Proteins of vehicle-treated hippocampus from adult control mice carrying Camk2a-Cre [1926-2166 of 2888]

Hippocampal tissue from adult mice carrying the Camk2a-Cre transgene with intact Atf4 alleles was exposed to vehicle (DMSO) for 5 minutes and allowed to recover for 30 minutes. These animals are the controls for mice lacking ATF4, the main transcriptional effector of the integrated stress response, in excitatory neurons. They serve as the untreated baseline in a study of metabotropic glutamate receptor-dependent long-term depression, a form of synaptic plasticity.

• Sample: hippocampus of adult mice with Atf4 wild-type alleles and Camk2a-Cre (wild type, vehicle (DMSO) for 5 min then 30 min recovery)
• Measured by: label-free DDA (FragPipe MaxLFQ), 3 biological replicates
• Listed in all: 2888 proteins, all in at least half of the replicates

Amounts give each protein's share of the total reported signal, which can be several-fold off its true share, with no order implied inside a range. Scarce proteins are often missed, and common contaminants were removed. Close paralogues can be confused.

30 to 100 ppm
Abcb7 (Iron-sulfur clusters transporter ABCB7, mitochondrial) [Q61102]; Abce1 (ATP-binding cassette sub-family E member 1) [P61222]; Abhd16a (Phosphatidylserine lipase ABHD16A) [Q9Z1Q2]; Ablim2 (Actin-binding LIM protein 2) [Q8BL65]; Abracl (Costars family protein ABRACL) [Q4KML4]; Acad8 (Isobutyryl-CoA dehydrogenase, mitochondrial) [Q9D7B6]; Acsf3 (Malonate--CoA ligase ACSF3, mitochondrial) [Q3URE1]; Acsl3 (Fatty acid CoA ligase Acsl3) [Q9CZW4]; Acss1 (Acetyl-coenzyme A synthetase 2-like, mitochondrial) [Q99NB1]; Ado (2-aminoethanethiol dioxygenase) [Q6PDY2]; Adprh (ADP-ribosylhydrolase ARH1) [P54923]; Afdn (Afadin) [Q9QZQ1]; Aimp1 (Aminoacyl tRNA synthase complex-interacting multifunctional protein 1) [P31230]; Alad (Delta-aminolevulinic acid dehydratase) [P10518]; Apbb1 (Amyloid beta precursor protein binding family B member 1) [Q9QXJ1]; Aprt (Adenine phosphoribosyltransferase) [P08030]; Arfgef2 (Brefeldin A-inhibited guanine nucleotide-exchange protein 2) [A2A5R2]; Arfgef3 (Brefeldin A-inhibited guanine nucleotide-exchange protein 3) [Q3UGY8]; Arhgap35 (Rho GTPase-activating protein 35) [Q91YM2]; Asap1 (Arf-GAP with SH3 domain, ANK repeat and PH domain-containing protein 1) [Q9QWY8]; Asap2 (Arf-GAP with SH3 domain, ANK repeat and PH domain-containing protein 2) [Q7SIG6]; Asph (Aspartyl/asparaginyl beta-hydroxylase) [Q8BSY0]; Ate1 (Arginyl-tRNA--protein transferase 1) [Q9Z2A5]; Atg7 (Ubiquitin-like modifier-activating enzyme ATG7) [Q9D906]; Atp9a (Probable phospholipid-transporting ATPase IIA) [O70228].
Atpaf1 (ATP synthase mitochondrial F1 complex assembly factor 1) [Q811I0]; Bag5 (BAG family molecular chaperone regulator 5) [Q8CI32]; Bcar1 (Breast cancer anti-estrogen resistance protein 1) [Q61140]; Bcl2l13 (Bcl-2-like protein 13) [P59017]; Brinp1 (BMP/retinoic acid-inducible neural-specific protein 1) [Q920P3]; Brsk1 (Serine/threonine-protein kinase BRSK1) [Q5RJI5]; Ca14 (Carbonic anhydrase 14) [Q9WVT6]; Calcoco1 (Calcium-binding and coiled-coil domain-containing protein 1) [Q8CGU1]; Camkk2 (Calcium/calmodulin-dependent protein kinase kinase 2) [Q8C078]; Carm1 (Histone-arginine methyltransferase CARM1) [Q9WVG6]; Cat (Catalase) [P24270]; Cbr4 (3-oxoacyl-[acyl-carrier-protein] reductase) [Q91VT4]; Ccar2 (Cell cycle and apoptosis regulator protein 2) [Q8VDP4]; Ccny (Cyclin-Y) [Q8BGU5]; Chordc1 (Cysteine and histidine-rich domain-containing protein 1) [Q9D1P4]; Cisd2 (CDGSH iron-sulfur domain-containing protein 2) [Q9CQB5]; Clasp1 (CLIP-associating protein 1) [Q80TV8]; Clcn4 (H(+)/Cl(-) exchange transporter 4) [Q61418]; Clint1 (Clathrin interactor 1) [Q99KN9]; Cmas (N-acylneuraminate cytidylyltransferase) [Q99KK2]; Cntfr (Ciliary neurotrophic factor receptor subunit alpha) [O88507]; Cntn2 (Contactin-2) [Q61330]; Copb2 (Coatomer subunit beta') [O55029]; Copg1 (Coatomer subunit gamma-1) [Q9QZE5]; Cops7b (COP9 signalosome complex subunit 7b) [Q8BV13].
Cpsf6 (Cleavage and polyadenylation specificity factor subunit 6) [Q6NVF9]; Cryl1 (Lambda-crystallin homolog) [Q99KP3]; Cul4b (Cullin-4B) [A2A432]; Dad1 (Dolichyl-diphosphooligosaccharide--protein glycosyltransferase subunit DAD1) [P61804]; Dazap1 (DAZ-associated protein 1) [Q9JII5]; Dhodh (Dihydroorotate dehydrogenase (quinone), mitochondrial) [O35435]; Dhrs7b (Dehydrogenase/reductase SDR family member 7B) [Q99J47]; Dhx15 (ATP-dependent RNA helicase DHX15) [O35286]; Dlgap4 (Disks large-associated protein 4) [B1AZP2]; Dmac2l (ATP synthase subunit s, mitochondrial) [Q9CRA7]; Dnajb11 (DnaJ homolog subfamily B member 11) [Q99KV1]; Dnm2 (Dynamin-2) [P39054]; Dst (Dystonin) [Q91ZU6]; Dynlt3 (Dynein light chain Tctex-type 3) [P56387]; Ech1 (Delta(3,5)-Delta(2,4)-dienoyl-CoA isomerase, mitochondrial) [O35459]; Efr3b (Protein EFR3 homolog B) [Q6ZQ18]; Eif1 (Eukaryotic translation initiation factor 1) [P48024]; Eif2s2 (Eukaryotic translation initiation factor 2 subunit 2) [Q99L45]; Eif3b (Eukaryotic translation initiation factor 3 subunit B) [Q8JZQ9]; Eif3i (Eukaryotic translation initiation factor 3 subunit I) [Q9QZD9]; Eif3j1 (Eukaryotic translation initiation factor 3 subunit J-A) [Q3UGC7]; Eif3l (Eukaryotic translation initiation factor 3 subunit L) [Q8QZY1]; Eif4b (Eukaryotic translation initiation factor 4B) [Q8BGD9]; Enpp6 (Glycerophosphocholine cholinephosphodiesterase ENPP6) [Q8BGN3]; Eppk1 (Epiplakin) [Q8R0W0].
Ermp1 (Endoplasmic reticulum metallopeptidase 1) [Q3UVK0]; Esyt2 (Extended synaptotagmin-2) [Q3TZZ7]; Etf1 (Eukaryotic peptide chain release factor subunit 1) [Q8BWY3]; Exoc1 (Exocyst complex component 1) [Q8R3S6]; Faf2 (FAS-associated factor 2) [Q3TDN2]; Fam98b (Protein FAM98B) [Q80VD1]; Fermt2 (Fermitin family homolog 2) [Q8CIB5]; Fxr1 (RNA-binding protein FXR1) [Q61584]; Gabbr1 (Gamma-aminobutyric acid type B receptor subunit 1) [Q9WV18]; Galk1 (Galactokinase) [Q9R0N0]; Gde1 (Glycerophosphodiester phosphodiesterase 1) [Q9JL56]; Gfm1 (Elongation factor G, mitochondrial) [Q8K0D5]; Gk (Glycerol kinase) [Q64516]; Gnpda2 (Glucosamine-6-phosphate deaminase 2) [Q9CRC9]; Gpc1 (Glypican-1) [Q9QZF2]; Gpt (Alanine aminotransferase 1) [Q8QZR5]; Gspt1 (Eukaryotic peptide chain release factor GTP-binding subunit ERF3A) [Q8R050]; Hapln4 (Hyaluronan and proteoglycan link protein 4) [Q80WM4]; Hccs (Holocytochrome c-type synthase) [P53702]; Hdgfl3 (Hepatoma-derived growth factor-related protein 3) [Q9JMG7]; Hexb (Beta-hexosaminidase subunit beta) [P20060]; Homer3 (Homer protein homolog 3) [Q99JP6]; Hook3 (Protein Hook homolog 3) [Q8BUK6]; Iars1 (Isoleucine--tRNA ligase, cytoplasmic) [Q8BU30]; Iba57 (Iron-sulfur cluster assembly factor IBA57, mitochondrial) [Q8CAK1].
Idi1 (Isopentenyl-diphosphate Delta-isomerase 1) [P58044]; Irgq (Immunity-related GTPase family Q protein) [Q8VIM9]; Isca1 (Iron-sulfur cluster assembly 1 homolog, mitochondrial) [Q9D924]; Itgav (Integrin alpha-V) [P43406]; Itsn2 (Intersectin-2) [Q9Z0R6]; Kpna1 (Importin subunit alpha-5) [Q60960]; Ksr1 (Kinase suppressor of Ras 1) [Q61097]; Lars1 (Leucine--tRNA ligase, cytoplasmic) [Q8BMJ2]; Lcp1 (Plastin-2) [Q61233]; Lin7b (Protein lin-7 homolog B) [O88951]; Llgl1 (Lethal(2) giant larvae protein homolog 1) [Q80Y17]; Lman2 (Vesicular integral-membrane protein VIP36) [Q9DBH5]; Lrrc8a (Volume-regulated anion channel subunit LRRC8A) [Q80WG5]; Lrrtm1 (Leucine-rich repeat transmembrane neuronal protein 1) [Q8K377]; Lyrm4 (LYR motif-containing protein 4) [Q8K215]; Mgst3 (Glutathione S-transferase 3, mitochondrial) [Q9CPU4]; Micos10 (MICOS complex subunit Mic10) [Q7TNS2]; Mmut (Methylmalonyl-CoA mutase, mitochondrial) [P16332]; Mpdu1 (Mannose-P-dolichol utilization defect 1 protein) [Q9R0Q9]; Msn (Moesin) [P26041]; Mtdh (Protein LYRIC) [Q80WJ7]; Mtmr2 (Phosphatidylinositol-3,5-bisphosphate 3-phosphatase MTMR2) [Q9Z2D1]; Mydgf (Myeloid-derived growth factor) [Q9CPT4]; Nans (N-acetylneuraminate-9-phosphate synthase) [Q99J77]; Ncln (BOS complex subunit NCLN) [Q8VCM8].
Ncs1 (Neuronal calcium sensor 1) [Q8BNY6]; Ncstn (Nicastrin) [P57716]; Ndufab1 (Acyl carrier protein, mitochondrial) [Q9CR21]; Ndufaf2 (NADH dehydrogenase [ubiquinone] 1 alpha subcomplex assembly factor 2) [Q59J78]; Ndufaf4 (NADH dehydrogenase [ubiquinone] 1 alpha subcomplex assembly factor 4) [Q9D1H6]; Nedd4 (E3 ubiquitin-protein ligase NEDD4) [P46935]; Nf1 (Neurofibromin) [Q04690]; Nipa1 (Magnesium transporter NIPA1) [Q8BHK1]; Nploc4 (Nuclear protein localization protein 4 homolog) [P60670]; Nrbp2 (Nuclear receptor-binding protein 2) [Q91V36]; Ntrk2 (BDNF/NT-3 growth factors receptor) [P15209]; Ntrk3 (NT-3 growth factor receptor) [Q6VNS1]; Nucb1 (Nucleobindin-1) [Q02819]; Nudt4 (Diphosphoinositol polyphosphate phosphohydrolase 2) [Q8R2U6]; Nup155 (Nuclear pore complex protein Nup155) [Q99P88]; Olfm1 (Noelin) [O88998]; Opalin (Opalin) [Q7M750]; Oplah (5-oxoprolinase) [Q8K010]; Osbpl2 (Oxysterol-binding protein-related protein 2) [Q8BX94]; Pak3 (Serine/threonine-protein kinase PAK 3) [Q61036]; Pdap1 (28 kDa heat- and acid-stable phosphoprotein) [Q3UHX2]; Pdpk1 (3-phosphoinositide-dependent protein kinase 1) [Q9Z2A0]; Pdpr (Pyruvate dehydrogenase phosphatase regulatory subunit, mitochondrial) [Q7TSQ8]; Pef1 (Peflin) [Q8BFY6]; Pfas (Phosphoribosylformylglycinamidine synthase) [Q5SUR0].
Phactr1 (Phosphatase and actin regulator 1) [Q2M3X8]; Phka1 (Phosphorylase b kinase regulatory subunit alpha, skeletal muscle isoform) [P18826]; Pik3r4 (Phosphoinositide 3-kinase regulatory subunit 4) [Q8VD65]; Pithd1 (PITH domain-containing protein 1) [Q8BWR2]; Pitpnc1 (Cytoplasmic phosphatidylinositol transfer protein 1) [Q8K4R4]; Pitpnm1 (Membrane-associated phosphatidylinositol transfer protein 1) [O35954]; Plcd1 (1-phosphatidylinositol 4,5-bisphosphate phosphodiesterase delta-1) [Q8R3B1]; Plcl1 (Inactive phospholipase C-like protein 1) [Q3USB7]; Pmpcb (Mitochondrial-processing peptidase subunit beta) [Q9CXT8]; Pnp (Purine nucleoside phosphorylase) [P23492]; Pnpo (Pyridoxine-5'-phosphate oxidase) [Q91XF0]; Poglut1 (Protein O-glucosyltransferase 1) [Q8BYB9]; Prepl (Prolyl endopeptidase-like) [Q8C167]; Prmt1 (Protein arginine N-methyltransferase 1) [Q9JIF0]; Prmt5 (Protein arginine N-methyltransferase 5) [Q8CIG8]; Prodh (Proline dehydrogenase 1, mitochondrial) [Q9WU79]; Prpf19 (Pre-mRNA-processing factor 19) [Q99KP6]; Prpsap1 (Phosphoribosyl pyrophosphate synthase-associated protein 1) [Q9D0M1]; Psip1 (PC4 and SFRS1-interacting protein) [Q99JF8]; Psmd14 (26S proteasome non-ATPase regulatory subunit 14) [O35593]; Psmd4 (26S proteasome non-ATPase regulatory subunit 4) [O35226]; Psmd9 (26S proteasome non-ATPase regulatory subunit 9) [Q9CR00]; Psme2 (Proteasome activator complex subunit 2) [P97372]; Ptma (Prothymosin alpha) [P26350]; Ptp4a1 (Protein tyrosine phosphatase type IVA 1) [Q63739].
Ptpmt1 (Phosphatidylglycerophosphatase and protein-tyrosine phosphatase 1) [Q66GT5]; Pycr3 (Pyrroline-5-carboxylate reductase 3) [Q9DCC4]; Q91V76 (Ester hydrolase C11orf54 homolog); Rab23 (Ras-related protein Rab-23) [P35288]; Rab27b (Ras-related protein Rab-27B) [Q99P58]; Rab33b (Ras-related protein Rab-33B) [O35963]; Rab39b (Ras-related protein Rab-39B) [Q8BHC1]; Rab4a (Ras-related protein Rab-4A) [P56371]; Rac3 (Ras-related C3 botulinum toxin substrate 3) [P60764]; Ralgapb (Ral GTPase-activating protein subunit beta) [Q8BQZ4]; Reep2 (Receptor expression-enhancing protein 2) [Q8VCD6]; Rftn2 (Raftlin-2) [Q8CHX7]; Rimbp2 (RIMS-binding protein 2) [Q80U40]; Rin1 (Ras and Rab interactor 1) [Q921Q7]; Robo2 (Roundabout homolog 2) [Q7TPD3]; Rpl10l (Large ribosomal subunit protein uL16-like) [P86048]; Rpl24 (Large ribosomal subunit protein eL24) [Q8BP67]; Rpl28 (Large ribosomal subunit protein eL28) [P41105]; Rptor (Regulatory-associated protein of mTOR) [Q8K4Q0]; S1pr1 (Sphingosine 1-phosphate receptor 1) [O08530]; Sar1b (Small COPII coat GTPase SAR1B) [Q9CQC9]; Sarm1 (NAD(+) hydrolase SARM1) [Q6PDS3]; Scfd1 (Sec1 family domain-containing protein 1) [Q8BRF7]; Scyl2 (SCY1-like protein 2) [Q8CFE4]; Sdr39u1 (Epimerase family protein SDR39U1) [Q5M8N4].
Sgsm1 (Small G protein signaling modulator 1) [Q8BPQ7]; Shisa6 (Protein shisa-6) [Q3UH99]; Slc12a2 (Solute carrier family 12 member 2) [P55012]; Slc27a1 (Long-chain fatty acid transport protein 1) [Q60714]; Slc27a4 (Long-chain fatty acid transport protein 4) [Q91VE0]; Slc2a13 (Proton myo-inositol cotransporter) [Q3UHK1]; Slc30a9 (Proton-coupled zinc antiporter SLC30A9, mitochondrial) [Q5IRJ6]; Slc39a12 (Zinc transporter ZIP12) [Q5FWH7]; Slc6a9 (Sodium- and chloride-dependent glycine transporter 1) [P28571]; Smap2 (Stromal membrane-associated protein 2) [Q7TN29]; Snx30 (Sorting nexin-30) [Q8CE50]; Srpk2 (SRSF protein kinase 2) [O54781]; Ssr4 (Translocon-associated protein subunit delta) [Q62186]; Stim1 (Stromal interaction molecule 1) [P70302]; Stk39 (STE20/SPS1-related proline-alanine-rich protein kinase) [Q9Z1W9]; Stx6 (Syntaxin-6) [Q9JKK1]; Suclg2 (Succinate--CoA ligase [GDP-forming] subunit beta, mitochondrial) [Q9Z2I8]; Synj2bp (Synaptojanin-2-binding protein) [Q9D6K5]; Syt2 (Synaptotagmin-2) [P46097]; Taok1 (Serine/threonine-protein kinase TAO1) [Q5F2E8]; Timm10b (Mitochondrial import inner membrane translocase subunit Tim10 B) [Q9WV96]; Tnc (Tenascin) [Q80YX1]; Trappc12 (Trafficking protein particle complex subunit 12) [Q8K2L8]; Trappc13 (Trafficking protein particle complex subunit 13) [Q3TIR1]; Trappc9 (Trafficking protein particle complex subunit 9) [Q3U0M1].
Trim9 (E3 ubiquitin-protein ligase TRIM9) [Q8C7M3]; Trnt1 (CCA tRNA nucleotidyltransferase 1, mitochondrial) [Q8K1J6]; Ttc39c (Tetratricopeptide repeat protein 39C) [Q8VE09]; Ttll12 (Tubulin--tyrosine ligase-like protein 12) [Q3UDE2]; Txndc5 (Thioredoxin domain-containing protein 5) [Q91W90]; U2af1 (Splicing factor U2AF 35 kDa subunit) [Q9D883]; Uba2 (SUMO-activating enzyme subunit 2) [Q9Z1F9]; Ufc1 (Ubiquitin-fold modifier-conjugating enzyme 1) [Q9CR09]; Upf1 (Regulator of nonsense transcripts 1) [Q9EPU0]; Usp46 (Ubiquitin carboxyl-terminal hydrolase 46) [P62069]; Vcam1 (Vascular cell adhesion protein 1) [P29533]; Vps26a (Vacuolar protein sorting-associated protein 26A) [P40336]; Vps33b (Vacuolar protein sorting-associated protein 33B) [P59016]; Vti1b (Vesicle transport through interaction with t-SNAREs homolog 1B) [O88384]; Wdfy1 (WD repeat and FYVE domain-containing protein 1) [E9Q4P1]; Wdfy3 (WD repeat and FYVE domain-containing protein 3) [Q6VNB8].